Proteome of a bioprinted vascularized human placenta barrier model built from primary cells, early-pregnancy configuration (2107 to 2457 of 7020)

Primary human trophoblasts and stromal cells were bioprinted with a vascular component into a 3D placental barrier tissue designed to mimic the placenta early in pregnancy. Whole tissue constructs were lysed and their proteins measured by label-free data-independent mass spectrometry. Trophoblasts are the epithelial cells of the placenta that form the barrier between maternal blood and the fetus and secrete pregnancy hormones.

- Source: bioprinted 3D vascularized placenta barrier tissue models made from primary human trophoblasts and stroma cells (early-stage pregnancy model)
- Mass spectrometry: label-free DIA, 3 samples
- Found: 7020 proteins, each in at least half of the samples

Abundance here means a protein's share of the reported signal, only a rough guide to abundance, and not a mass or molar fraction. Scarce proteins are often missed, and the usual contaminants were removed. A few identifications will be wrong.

- AP1M2 (AP-1 complex subunit mu-2) [Q9Y6Q5]: 48 ppm
- NEU1 (Sialidase-1) [Q99519]: 48 ppm
- DPYSL4 (Dihydropyrimidinase-related protein 4) [O14531]: 48 ppm
- SAR1B (Small COPII coat GTPase SAR1B) [Q9Y6B6]: 48 ppm
- SLC9A1 (Sodium/hydrogen exchanger 1) [P19634]: 48 ppm
- NUCB2 (Nucleobindin-2) [P80303]: 48 ppm
- CD276 (CD276 antigen) [Q5ZPR3]: 48 ppm
- ALDH1B1 (Aldehyde dehydrogenase X, mitochondrial) [P30837]: 48 ppm
- TMEM87A (Transmembrane protein 87A) [Q8NBN3]: 48 ppm
- GMDS (GDP-mannose 4,6 dehydratase) [O60547]: 48 ppm
- CLASP2 (CLIP-associating protein 2) [O75122]: 48 ppm
- NDUFA10 (NADH dehydrogenase [ubiquinone] 1 alpha subcomplex subunit 10, mitochondrial) [O95299]: 48 ppm
- ATP5MK (ATP synthase F(0) complex subunit k, mitochondrial) [Q96IX5]: 48 ppm
- CTPS2 (CTP synthase 2) [Q9NRF8]: 48 ppm
- GAN (Gigaxonin) [Q9H2C0]: 48 ppm
- EMC8 (ER membrane protein complex subunit 8) [O43402]: 48 ppm
- FGF2 (Fibroblast growth factor 2) [P09038]: 48 ppm
- CDK1 (Cyclin-dependent kinase 1) [P06493]: 48 ppm
- VTA1 (Vacuolar protein sorting-associated protein VTA1 homolog) [Q9NP79]: 48 ppm
- COX7A2 (Cytochrome c oxidase subunit 7A2, mitochondrial) [P14406]: 48 ppm
- MPZL1 (Myelin protein zero-like protein 1) [O95297]: 48 ppm
- TMEM167A (Protein kish-A) [Q8TBQ9]: 48 ppm
- RNPS1 (RNA-binding protein with serine-rich domain 1) [Q15287]: 48 ppm
- SEC14L2 (SEC14-like protein 2) [O76054]: 48 ppm
- PIGK (GPI-anchor transamidase) [Q92643]: 48 ppm
- MVD (Diphosphomevalonate decarboxylase) [P53602]: 48 ppm
- ADAMTS1 (A disintegrin and metalloproteinase with thrombospondin motifs 1) [Q9UHI8]: 47 ppm
- ALG6 (Dolichyl pyrophosphate Man9GlcNAc2 alpha-1,3-glucosyltransferase) [Q9Y672]: 47 ppm
- RAB27A (Ras-related protein Rab-27A) [P51159]: 47 ppm
- DLG1 (Disks large homolog 1) [Q12959]: 47 ppm
- SIL1 (Nucleotide exchange factor SIL1) [Q9H173]: 47 ppm
- PIK3C2A (Phosphatidylinositol 4-phosphate 3-kinase C2 domain-containing subunit alpha) [O00443]: 47 ppm
- EIF3J (Eukaryotic translation initiation factor 3 subunit J) [O75822]: 47 ppm
- PHLDB3 (Pleckstrin homology-like domain family B member 3) [Q6NSJ2]: 47 ppm
- VPS16 (Vacuolar protein sorting-associated protein 16 homolog) [Q9H269]: 47 ppm
- ATP6AP1 (V-type proton ATPase subunit S1) [Q15904]: 47 ppm
- ARFGAP3 (ADP-ribosylation factor GTPase-activating protein 3) [Q9NP61]: 47 ppm
- EXOSC10 (Exosome complex component 10) [Q01780]: 47 ppm
- RRM1 (Ribonucleoside-diphosphate reductase large subunit) [P23921]: 47 ppm
- RABGAP1 (Rab GTPase-activating protein 1) [Q9Y3P9]: 47 ppm
- PPP1CC (Serine/threonine-protein phosphatase PP1-gamma catalytic subunit) [P36873]: 47 ppm
- FLT4 (Vascular endothelial growth factor receptor 3) [P35916]: 47 ppm
- DIAPH2 (Protein diaphanous homolog 2) [O60879]: 47 ppm
- CTBP1 (C-terminal-binding protein 1) [Q13363]: 47 ppm
- RBM47 (RNA-binding protein 47) [A0AV96]: 47 ppm
- APOOL (MICOS complex subunit MIC27) [Q6UXV4]: 47 ppm
- ACADSB (Short/branched chain specific acyl-CoA dehydrogenase, mitochondrial) [P45954]: 47 ppm
- PSPC1 (Paraspeckle component 1) [Q8WXF1]: 47 ppm
- KLC2 (Kinesin light chain 2) [Q9H0B6]: 47 ppm
- CLUH (Clustered mitochondria protein homolog) [O75153]: 47 ppm
- TMEM131 (Transmembrane protein 131) [Q92545]: 47 ppm
- UBE3C (Ubiquitin-protein ligase E3C) [Q15386]: 47 ppm
- TRIP13 (Pachytene checkpoint protein 2 homolog) [Q15645]: 47 ppm
- ATP2C1 (Calcium-transporting ATPase type 2C member 1) [P98194]: 47 ppm
- RPRD1B (Regulation of nuclear pre-mRNA domain-containing protein 1B) [Q9NQG5]: 47 ppm
- LBR (Delta(14)-sterol reductase LBR) [Q14739]: 46 ppm
- PRKCH (Protein kinase C eta type) [P24723]: 46 ppm
- NES (Nestin) [P48681]: 46 ppm
- GEMIN5 (Gem-associated protein 5) [Q8TEQ6]: 46 ppm
- CASK (Peripheral plasma membrane protein CASK) [O14936]: 46 ppm
- CLPX (ATP-dependent clpX-like chaperone, mitochondrial) [O76031]: 46 ppm
- UTP18 (U3 small nucleolar RNA-associated protein 18 homolog) [Q9Y5J1]: 46 ppm
- PIK3R1 (Phosphatidylinositol 3-kinase regulatory subunit alpha) [P27986]: 46 ppm
- NASP (Nuclear autoantigenic sperm protein) [P49321]: 46 ppm
- KTI12 (Protein KTI12 homolog) [Q96EK9]: 46 ppm
- PLPBP (Pyridoxal phosphate homeostasis protein) [O94903]: 46 ppm
- GNA13 (Guanine nucleotide-binding protein subunit alpha-13) [Q14344]: 46 ppm
- ACTL6A (Actin-like protein 6A) [O96019]: 46 ppm
- ZC3HAV1L (Zinc finger CCCH-type antiviral protein 1-like) [Q96H79]: 46 ppm
- RPS28 (Small ribosomal subunit protein eS28) [P62857]: 46 ppm
- TMEM205 (Transmembrane protein 205) [Q6UW68]: 46 ppm
- AP1S1 (AP-1 complex subunit sigma-1A) [P61966]: 46 ppm
- ACP1 (Low molecular weight phosphotyrosine protein phosphatase) [P24666]: 46 ppm
- RAP1A (Ras-related protein Rap-1A) [P62834]: 46 ppm
- NXN (Nucleoredoxin) [Q6DKJ4]: 46 ppm
- SPTLC2 (Serine palmitoyltransferase 2) [O15270]: 46 ppm
- ITSN1 (Intersectin-1) [Q15811]: 46 ppm
- NIPSNAP1 (Protein NipSnap homolog 1) [Q9BPW8]: 46 ppm
- MANF (Mesencephalic astrocyte-derived neurotrophic factor) [P55145]: 46 ppm
- COG3 (Conserved oligomeric Golgi complex subunit 3) [Q96JB2]: 46 ppm
- OAS1 (2'-5'-oligoadenylate synthase 1) [P00973]: 46 ppm
- SERPINE2 (Glia-derived nexin) [P07093]: 46 ppm
- DERL1 (Derlin-1) [Q9BUN8]: 45 ppm
- BAIAP2L1 (BAR/IMD domain-containing adapter protein 2-like 1) [Q9UHR4]: 45 ppm
- PGK2 (Phosphoglycerate kinase 2) [P07205]: 45 ppm
- PCCB (Propionyl-CoA carboxylase beta chain, mitochondrial) [P05166]: 45 ppm
- SRSF5 (Serine/arginine-rich splicing factor 5) [Q13243]: 45 ppm
- EPHA2 (Ephrin type-A receptor 2) [P29317]: 45 ppm
- BYSL (Bystin) [Q13895]: 45 ppm
- ANKS1A (Ankyrin repeat and SAM domain-containing protein 1A) [Q92625]: 45 ppm
- HDGFL2 (Hepatoma-derived growth factor-related protein 2) [Q7Z4V5]: 45 ppm
- HS1BP3 (HCLS1-binding protein 3) [Q53T59]: 45 ppm
- FTO (Alpha-ketoglutarate-dependent dioxygenase FTO) [Q9C0B1]: 45 ppm
- BCAR1 (Breast cancer anti-estrogen resistance protein 1) [P56945]: 45 ppm
- CIAO1 (Probable cytosolic iron-sulfur protein assembly protein CIAO1) [O76071]: 45 ppm
- SCAMP4 (Secretory carrier-associated membrane protein 4) [Q969E2]: 45 ppm
- NME1 (Nucleoside diphosphate kinase A) [P15531]: 45 ppm
- RABAC1 (Prenylated Rab acceptor protein 1) [Q9UI14]: 45 ppm
- NDUFB3 (NADH dehydrogenase [ubiquinone] 1 beta subcomplex subunit 3) [O43676]: 45 ppm
- VKORC1 (Vitamin K epoxide reductase complex subunit 1) [Q9BQB6]: 45 ppm
- RBBP4 (Histone-binding protein RBBP4) [Q09028]: 45 ppm
- GUK1 (Guanylate kinase) [Q16774]: 45 ppm
- PRPSAP1 (Phosphoribosyl pyrophosphate synthase-associated protein 1) [Q14558]: 45 ppm
- LGALS3 (Galectin-3) [P17931]: 45 ppm
- CNN2 (Calponin-2) [Q99439]: 45 ppm
- USP4 (Ubiquitin carboxyl-terminal hydrolase 4) [Q13107]: 45 ppm
- DYNLT1 (Dynein light chain Tctex-type 1) [P63172]: 45 ppm
- GALNT7 (N-acetylgalactosaminyltransferase 7) [Q86SF2]: 45 ppm
- HSPA14 (Heat shock 70 kDa protein 14) [Q0VDF9]: 45 ppm
- VPS33A (Vacuolar protein sorting-associated protein 33A) [Q96AX1]: 45 ppm
- TMTC3 (Protein O-mannosyl-transferase TMTC3) [Q6ZXV5]: 44 ppm
- PPM1B (Protein phosphatase 1B) [O75688]: 44 ppm
- TBC1D4 (TBC1 domain family member 4) [O60343]: 44 ppm
- CERT1 (Ceramide transfer protein) [Q9Y5P4]: 44 ppm
- ATP5MJ (ATP synthase F(0) complex subunit j, mitochondrial) [P56378]: 44 ppm
- KDSR (3-ketodihydrosphingosine reductase) [Q06136]: 44 ppm
- RHPN2 (Rhophilin-2) [Q8IUC4]: 44 ppm
- RIMOC1 (RAB7A-interacting MON1-CCZ1 complex subunit 1) [A6NDU8]: 44 ppm
- RPS15 (Small ribosomal subunit protein uS19) [P62841]: 44 ppm
- HOOK3 (Protein Hook homolog 3) [Q86VS8]: 44 ppm
- DAB2 (Disabled homolog 2) [P98082]: 44 ppm
- BCLAF1 (Bcl-2-associated transcription factor 1) [Q9NYF8]: 44 ppm
- FHOD1 (FH1/FH2 domain-containing protein 1) [Q9Y613]: 44 ppm
- DCTD (Deoxycytidylate deaminase) [P32321]: 44 ppm
- TRMT10C (tRNA methyltransferase 10 homolog C) [Q7L0Y3]: 44 ppm
- MRPS22 (Small ribosomal subunit protein mS22) [P82650]: 44 ppm
- TRIM3 (Tripartite motif-containing protein 3) [O75382]: 44 ppm
- HGFAC (Hepatocyte growth factor activator serine protease) [Q04756]: 44 ppm
- S100A13 (Protein S100-A13) [Q99584]: 44 ppm
- ANXA10 (Annexin A10) [Q9UJ72]: 44 ppm
- RAB11FIP5 (Rab11 family-interacting protein 5) [Q9BXF6]: 44 ppm
- STING1 (Stimulator of interferon genes protein) [Q86WV6]: 44 ppm
- TBRG4 (FAST kinase domain-containing protein 4) [Q969Z0]: 44 ppm
- PCYT2 (Ethanolamine-phosphate cytidylyltransferase) [Q99447]: 44 ppm
- MYD88 (Myeloid differentiation primary response protein MyD88) [Q99836]: 43 ppm
- ELOB (Elongin-B) [Q15370]: 43 ppm
- ACTR1B (Beta-centractin) [P42025]: 43 ppm
- CCDC93 (Coiled-coil domain-containing protein 93) [Q567U6]: 43 ppm
- RDH14 (Retinol dehydrogenase 14) [Q9HBH5]: 43 ppm
- AARS2 (Alanine--tRNA ligase, mitochondrial) [Q5JTZ9]: 43 ppm
- CPSF7 (Cleavage and polyadenylation specificity factor subunit 7) [Q8N684]: 43 ppm
- SEC16A (Protein transport protein Sec16A) [O15027]: 43 ppm
- U2AF1 (Splicing factor U2AF 35 kDa subunit) [Q01081]: 43 ppm
- GALNT6 (Polypeptide N-acetylgalactosaminyltransferase 6) [Q8NCL4]: 43 ppm
- AGO2 (Protein argonaute-2) [Q9UKV8]: 43 ppm
- LUZP1 (Leucine zipper protein 1) [Q86V48]: 43 ppm
- EIF4G3 (Eukaryotic translation initiation factor 4 gamma 3) [O43432]: 43 ppm
- UFSP2 (Ufm1-specific protease 2) [Q9NUQ7]: 43 ppm
- RRAGC (Ras-related GTP-binding protein C) [Q9HB90]: 43 ppm
- ATAD1 (Outer mitochondrial transmembrane helix translocase) [Q8NBU5]: 43 ppm
- AKT3 (RAC-gamma serine/threonine-protein kinase) [Q9Y243]: 43 ppm
- HIBCH (3-hydroxyisobutyryl-CoA hydrolase, mitochondrial) [Q6NVY1]: 43 ppm
- NMI (N-myc-interactor) [Q13287]: 43 ppm
- PHLDB1 (Pleckstrin homology-like domain family B member 1) [Q86UU1]: 43 ppm
- NEMF (Ribosome quality control complex subunit NEMF) [O60524]: 43 ppm
- TLL1 (Tolloid-like protein 1) [O43897]: 43 ppm
- RPS27 (Small ribosomal subunit protein eS27) [P42677]: 43 ppm
- TOR1B (Torsin-1B) [O14657]: 43 ppm
- AACS (Acetoacetyl-CoA synthetase) [Q86V21]: 43 ppm
- UQCRQ (Cytochrome b-c1 complex subunit 8) [O14949]: 43 ppm
- PPP6R2 (Serine/threonine-protein phosphatase 6 regulatory subunit 2) [O75170]: 43 ppm
- TBC1D13 (TBC1 domain family member 13) [Q9NVG8]: 43 ppm
- PPP2R1B (Serine/threonine-protein phosphatase 2A 65 kDa regulatory subunit A beta isoform) [P30154]: 43 ppm
- VAMP3 (Vesicle-associated membrane protein 3) [Q15836]: 43 ppm
- XPO4 (Exportin-4) [Q9C0E2]: 42 ppm
- RAD21 (Double-strand-break repair protein rad21 homolog) [O60216]: 42 ppm
- RAB13 (Ras-related protein Rab-13) [P51153]: 42 ppm
- AMDHD2 (N-acetylglucosamine-6-phosphate deacetylase) [Q9Y303]: 42 ppm
- OCIAD1 (OCIA domain-containing protein 1) [Q9NX40]: 42 ppm
- GIT1 (ARF GTPase-activating protein GIT1) [Q9Y2X7]: 42 ppm
- PCMT1 (Protein-L-isoaspartate(D-aspartate) O-methyltransferase) [P22061]: 42 ppm
- P0DOX8 (Immunoglobulin lambda-1 light chain): 42 ppm
- LYPLAL1 (Lysophospholipase-like protein 1) [Q5VWZ2]: 42 ppm
- PLGRKT (Plasminogen receptor (KT)) [Q9HBL7]: 42 ppm
- GYG1 (Glycogenin-1) [P46976]: 42 ppm
- ACAP2 (Arf-GAP with coiled-coil, ANK repeat and PH domain-containing protein 2) [Q15057]: 42 ppm
- EPS15 (Epidermal growth factor receptor substrate 15) [P42566]: 42 ppm
- MAPK13 (Mitogen-activated protein kinase 13) [O15264]: 42 ppm
- TOM1 (Target of Myb1 membrane trafficking protein) [O60784]: 42 ppm
- FBXO22 (F-box only protein 22) [Q8NEZ5]: 42 ppm
- ODR4 (Protein odr-4 homolog) [Q5SWX8]: 42 ppm
- CSTF1 (Cleavage stimulation factor subunit 1) [Q05048]: 42 ppm
- SLC44A1 (Choline transporter-like protein 1) [Q8WWI5]: 42 ppm
- TRAPPC4 (Trafficking protein particle complex subunit 4) [Q9Y296]: 42 ppm
- PLVAP (Plasmalemma vesicle-associated protein) [Q9BX97]: 42 ppm
- UCHL3 (Ubiquitin carboxyl-terminal hydrolase isozyme L3) [P15374]: 42 ppm
- TSR1 (Pre-rRNA-processing protein TSR1 homolog) [Q2NL82]: 42 ppm
- SH3GLB1 (Endophilin-B1) [Q9Y371]: 42 ppm
- EDIL3 (EGF-like repeat and discoidin I-like domain-containing protein 3) [O43854]: 42 ppm
- HIP1 (Huntingtin-interacting protein 1) [O00291]: 41 ppm
- NAGLU (Alpha-N-acetylglucosaminidase) [P54802]: 41 ppm
- SLC7A8 (Large neutral amino acids transporter small subunit 2) [Q9UHI5]: 41 ppm
- DNAJC5 (DnaJ homolog subfamily C member 5) [Q9H3Z4]: 41 ppm
- ZZEF1 (Zinc finger ZZ-type and EF-hand domain-containing protein 1) [O43149]: 41 ppm
- SPON2 (Spondin-2) [Q9BUD6]: 41 ppm
- CZIB (CXXC motif containing zinc binding protein) [Q9NWV4]: 41 ppm
- TXNDC12 (Thioredoxin domain-containing protein 12) [O95881]: 41 ppm
- MGAT2 (Alpha-1,6-mannosyl-glycoprotein 2-beta-N-acetylglucosaminyltransferase) [Q10469]: 41 ppm
- UEVLD (Ubiquitin-conjugating enzyme E2 variant 3) [Q8IX04]: 41 ppm
- PELO (Protein pelota homolog) [Q9BRX2]: 41 ppm
- SART1 (U4/U6.U5 tri-snRNP-associated protein 1) [O43290]: 41 ppm
- NUP98 (Nuclear pore complex protein Nup98-Nup96) [P52948]: 41 ppm
- PDE5A (cGMP-specific 3',5'-cyclic phosphodiesterase) [O76074]: 41 ppm
- VPS53 (Vacuolar protein sorting-associated protein 53 homolog) [Q5VIR6]: 41 ppm
- THBS4 (Thrombospondin-4) [P35443]: 41 ppm
- PGAM5 (Serine/threonine-protein phosphatase PGAM5, mitochondrial) [Q96HS1]: 41 ppm
- FCHO2 (F-BAR domain only protein 2) [Q0JRZ9]: 41 ppm
- CDK11B (Cyclin-dependent kinase 11B) [P21127]: 41 ppm
- VPS51 (Vacuolar protein sorting-associated protein 51 homolog) [Q9UID3]: 41 ppm
- RMDN1 (Regulator of microtubule dynamics protein 1) [Q96DB5]: 41 ppm
- RICTOR (Rapamycin-insensitive companion of mTOR) [Q6R327]: 41 ppm
- EDEM3 (ER degradation-enhancing alpha-mannosidase-like protein 3) [Q9BZQ6]: 41 ppm
- GSK3B (Glycogen synthase kinase-3 beta) [P49841]: 41 ppm
- CUL4A (Cullin-4A) [Q13619]: 41 ppm
- SCO1 (Protein SCO1 homolog, mitochondrial) [O75880]: 41 ppm
- CTSL (Procathepsin L) [P07711]: 41 ppm
- TBCE (Tubulin-specific chaperone E) [Q15813]: 41 ppm
- ZC3H15 (Zinc finger CCCH domain-containing protein 15) [Q8WU90]: 41 ppm
- ABCC4 (ATP-binding cassette sub-family C member 4) [O15439]: 41 ppm
- ALG1 (Chitobiosyldiphosphodolichol beta-mannosyltransferase) [Q9BT22]: 41 ppm
- FANCI (Fanconi anemia group I protein) [Q9NVI1]: 41 ppm
- ATG3 (Ubiquitin-like-conjugating enzyme ATG3) [Q9NT62]: 41 ppm
- ATP6V1D (V-type proton ATPase subunit D) [Q9Y5K8]: 41 ppm
- OSBPL8 (Oxysterol-binding protein-related protein 8) [Q9BZF1]: 41 ppm
- SIGMAR1 (Sigma non-opioid intracellular receptor 1) [Q99720]: 41 ppm
- FKBP2 (Peptidyl-prolyl cis-trans isomerase FKBP2) [P26885]: 41 ppm
- CRYZL1 (Quinone oxidoreductase-like protein 1) [O95825]: 41 ppm
- FUT8 (Alpha-(1,6)-fucosyltransferase) [Q9BYC5]: 41 ppm
- ANKRD17 (Ankyrin repeat domain-containing protein 17) [O75179]: 40 ppm
- JPT2 (Jupiter microtubule associated homolog 2) [Q9H910]: 40 ppm
- COG1 (Conserved oligomeric Golgi complex subunit 1) [Q8WTW3]: 40 ppm
- RGL2 (Ral guanine nucleotide dissociation stimulator-like 2) [O15211]: 40 ppm
- SRSF6 (Serine/arginine-rich splicing factor 6) [Q13247]: 40 ppm
- DDX39A (ATP-dependent RNA helicase DDX39A) [O00148]: 40 ppm
- MXRA5 (Matrix-remodeling-associated protein 5) [Q9NR99]: 40 ppm
- B2M (Beta-2-microglobulin) [P61769]: 40 ppm
- PPT1 (Palmitoyl-protein thioesterase 1) [P50897]: 40 ppm
- GGPS1 (Geranylgeranyl pyrophosphate synthase) [O95749]: 40 ppm
- SUN2 (SUN domain-containing protein 2) [Q9UH99]: 40 ppm
- NCSTN (Nicastrin) [Q92542]: 40 ppm
- EVPL (Envoplakin) [Q92817]: 40 ppm
- DDX27 (Probable ATP-dependent RNA helicase DDX27) [Q96GQ7]: 40 ppm
- TMEM126A (Transmembrane protein 126A) [Q9H061]: 40 ppm
- SCAMP3 (Secretory carrier-associated membrane protein 3) [O14828]: 40 ppm
- PRDX4 (Peroxiredoxin-4) [Q13162]: 40 ppm
- PWP1 (Periodic tryptophan protein 1 homolog) [Q13610]: 40 ppm
- NOLC1 (Nucleolar and coiled-body phosphoprotein 1) [Q14978]: 40 ppm
- VPS13A (Intermembrane lipid transfer protein VPS13A) [Q96RL7]: 40 ppm
- SNX4 (Sorting nexin-4) [O95219]: 40 ppm
- CACNA2D1 (Voltage-dependent calcium channel subunit alpha-2/delta-1) [P54289]: 40 ppm
- PSPH (Phosphoserine phosphatase) [P78330]: 40 ppm
- YIPF4 (Protein YIPF4) [Q9BSR8]: 40 ppm
- NUMB (Protein numb homolog) [P49757]: 40 ppm
- DAP3 (Small ribosomal subunit protein mS29) [P51398]: 39 ppm
- ISOC1 (Isochorismatase domain-containing protein 1) [Q96CN7]: 39 ppm
- ANKLE2 (Ankyrin repeat and LEM domain-containing protein 2) [Q86XL3]: 39 ppm
- CACNB3 (Voltage-dependent L-type calcium channel subunit beta-3) [P54284]: 39 ppm
- EGLN1 (Egl nine homolog 1) [Q9GZT9]: 39 ppm
- RAF1 (RAF proto-oncogene serine/threonine-protein kinase) [P04049]: 39 ppm
- RETSAT (All-trans-retinol 13,14-reductase) [Q6NUM9]: 39 ppm
- PUS7 (Pseudouridylate synthase 7 homolog) [Q96PZ0]: 39 ppm
- YBX1 (Y-box-binding protein 1) [P67809]: 39 ppm
- WRNIP1 (ATPase WRNIP1) [Q96S55]: 39 ppm
- PTCD3 (Small ribosomal subunit protein mS39) [Q96EY7]: 39 ppm
- CNPY2 (Protein canopy homolog 2) [Q9Y2B0]: 39 ppm
- ACTA2 (Actin, aortic smooth muscle) [P62736]: 39 ppm
- HSPBP1 (Hsp70-binding protein 1) [Q9NZL4]: 39 ppm
- PAPOLA (Poly(A) polymerase alpha) [P51003]: 39 ppm
- DCN (Decorin) [P07585]: 39 ppm
- CARMIL1 (F-actin-uncapping protein LRRC16A) [Q5VZK9]: 39 ppm
- AUP1 (Lipid droplet-regulating VLDL assembly factor AUP1) [Q9Y679]: 39 ppm
- SRRM1 (Serine/arginine repetitive matrix protein 1) [Q8IYB3]: 39 ppm
- CLPB (Mitochondrial disaggregase) [Q9H078]: 39 ppm
- ARFGEF2 (Brefeldin A-inhibited guanine nucleotide-exchange protein 2) [Q9Y6D5]: 39 ppm
- MMP2 (72 kDa type IV collagenase) [P08253]: 39 ppm
- KDM1A (Lysine-specific histone demethylase 1A) [O60341]: 39 ppm
- SEPTIN6 (Septin-6) [Q14141]: 39 ppm
- ELMO2 (Engulfment and cell motility protein 2) [Q96JJ3]: 38 ppm
- ARMCX3 (Armadillo repeat-containing X-linked protein 3) [Q9UH62]: 38 ppm
- XAGE2 (X antigen family member 2) [Q96GT9]: 38 ppm
- CD82 (CD82 antigen) [P27701]: 38 ppm
- CDK5 (Cyclin-dependent kinase 5) [Q00535]: 38 ppm
- ABHD11 (sn-1-specific diacylglycerol lipase ABHD11) [Q8NFV4]: 38 ppm
- UGGT2 (UDP-glucose:glycoprotein glucosyltransferase 2) [Q9NYU1]: 38 ppm
- AASDHPPT (L-aminoadipate-semialdehyde dehydrogenase-phosphopantetheinyl transferase) [Q9NRN7]: 38 ppm
- MIA3 (Transport and Golgi organization protein 1 homolog) [Q5JRA6]: 38 ppm
- PARD3 (Partitioning defective 3 homolog) [Q8TEW0]: 38 ppm
- HEATR3 (HEAT repeat-containing protein 3) [Q7Z4Q2]: 38 ppm
- PVR (Poliovirus receptor) [P15151]: 38 ppm
- SEMA4C (Semaphorin-4C) [Q9C0C4]: 38 ppm
- CASP8 (Caspase-8) [Q14790]: 38 ppm
- RPL37A (Large ribosomal subunit protein eL43) [P61513]: 38 ppm
- SERPING1 (Plasma protease C1 inhibitor) [P05155]: 38 ppm
- CISD1 (CDGSH iron-sulfur domain-containing protein 1) [Q9NZ45]: 38 ppm
- FNDC3A (Fibronectin type-III domain-containing protein 3A) [Q9Y2H6]: 38 ppm
- ALDH4A1 (Delta-1-pyrroline-5-carboxylate dehydrogenase, mitochondrial) [P30038]: 38 ppm
- MICALL1 (MICAL-like protein 1) [Q8N3F8]: 38 ppm
- LARP7 (La-related protein 7) [Q4G0J3]: 38 ppm
- ALDH3A2 (Aldehyde dehydrogenase family 3 member A2) [P51648]: 38 ppm
- WDR18 (WD repeat-containing protein 18) [Q9BV38]: 38 ppm
- NIBAN1 (Protein Niban 1) [Q9BZQ8]: 38 ppm
- RAPH1 (Ras-associated and pleckstrin homology domains-containing protein 1) [Q70E73]: 38 ppm
- UBXN4 (UBX domain-containing protein 4) [Q92575]: 38 ppm
- GALK2 (N-acetylgalactosamine kinase) [Q01415]: 38 ppm
- ARL2 (ADP-ribosylation factor-like protein 2) [P36404]: 38 ppm
- MTFP1 (Mitochondrial fission process protein 1) [Q9UDX5]: 38 ppm
- DOCK6 (Dedicator of cytokinesis protein 6) [Q96HP0]: 38 ppm
- SNX5 (Sorting nexin-5) [Q9Y5X3]: 38 ppm
- NTMT1 (N-terminal Xaa-Pro-Lys N-methyltransferase 1) [Q9BV86]: 38 ppm
- COG8 (Conserved oligomeric Golgi complex subunit 8) [Q96MW5]: 38 ppm
- TOLLIP (Toll-interacting protein) [Q9H0E2]: 38 ppm
- PNKP (Bifunctional polynucleotide phosphatase/kinase) [Q96T60]: 38 ppm
- MOB1B (MOB kinase activator 1B) [Q7L9L4]: 38 ppm
- PRPSAP2 (Phosphoribosyl pyrophosphate synthase-associated protein 2) [O60256]: 38 ppm
- CRAT (Carnitine O-acetyltransferase) [P43155]: 37 ppm
- RIPOR1 (Rho family-interacting cell polarization regulator 1) [Q6ZS17]: 37 ppm
- PRKACA (cAMP-dependent protein kinase catalytic subunit alpha) [P17612]: 37 ppm
- GOLGA3 (Golgin subfamily A member 3) [Q08378]: 37 ppm
- ARAP1 (Arf-GAP with Rho-GAP domain, ANK repeat and PH domain-containing protein 1) [Q96P48]: 37 ppm
- TRIOBP (TRIO and F-actin-binding protein) [Q9H2D6]: 37 ppm
- COMMD4 (COMM domain-containing protein 4) [Q9H0A8]: 37 ppm
- ABHD16A (Phosphatidylserine lipase ABHD16A) [O95870]: 37 ppm
- ARSA (Arylsulfatase A) [P15289]: 37 ppm
- TMEM40 (Transmembrane protein 40) [Q8WWA1]: 37 ppm
- DHX16 (Pre-mRNA-splicing factor ATP-dependent RNA helicase DHX16) [O60231]: 37 ppm
- DTX3L (E3 ubiquitin-protein ligase DTX3L) [Q8TDB6]: 37 ppm
- PALS2 (Protein PALS2) [Q9NZW5]: 37 ppm
- RIPK1 (Receptor-interacting serine/threonine-protein kinase 1) [Q13546]: 37 ppm
- ANGPT1 (Angiopoietin-1) [Q15389]: 37 ppm
- PKN1 (Serine/threonine-protein kinase N1) [Q16512]: 37 ppm
- VPS25 (Vacuolar protein-sorting-associated protein 25) [Q9BRG1]: 37 ppm
- CLTA (Clathrin light chain A) [P09496]: 37 ppm
- VPS41 (Vacuolar protein sorting-associated protein 41 homolog) [P49754]: 37 ppm
- CASP10 (Caspase-10) [Q92851]: 37 ppm
- ATXN2 (Ataxin-2) [Q99700]: 37 ppm
- PLD1 (Phospholipase D1) [Q13393]: 37 ppm
- CSNK1A1 (Casein kinase I isoform alpha) [P48729]: 37 ppm
- BROX (BRO1 domain-containing protein BROX) [Q5VW32]: 37 ppm
- GPAA1 (GPI-anchor transamidase component GPAA1) [O43292]: 37 ppm
- SERBP1 (SERPINE1 mRNA-binding protein 1) [Q8NC51]: 37 ppm
- BAIAP2 (BAR/IMD domain-containing adapter protein 2) [Q9UQB8]: 37 ppm
- ATP11A (Phospholipid-transporting ATPase IH) [P98196]: 37 ppm
- ARHGAP45 (Rho GTPase-activating protein 45) [Q92619]: 37 ppm
- RAB5B (Ras-related protein Rab-5B) [P61020]: 37 ppm
- GNPDA2 (Glucosamine-6-phosphate deaminase 2) [Q8TDQ7]: 37 ppm
- PRPS2 (Ribose-phosphate pyrophosphokinase 2) [P11908]: 37 ppm
- GALNT3 (Polypeptide N-acetylgalactosaminyltransferase 3) [Q14435]: 37 ppm
- ISYNA1 (Inositol-3-phosphate synthase 1) [Q9NPH2]: 37 ppm
- PURB (Transcriptional regulator protein Pur-beta) [Q96QR8]: 37 ppm
- ANTXR2 (Anthrax toxin receptor 2) [P58335]: 37 ppm
- GOLIM4 (Golgi integral membrane protein 4) [O00461]: 37 ppm